**MGAL_10B072421 – Heat shock 70kDa protein 1/8 in Mytilus galloprovincialis [A0A8B6E978]**

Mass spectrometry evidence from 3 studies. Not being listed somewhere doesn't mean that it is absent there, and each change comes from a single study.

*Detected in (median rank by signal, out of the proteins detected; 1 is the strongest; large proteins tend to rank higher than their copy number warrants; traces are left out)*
gill; no. 27 of 3600 (1 study)
oocytes; no. 35 of 2700 (1 study)
hemocytes; no. 28 of 1100 (1 study)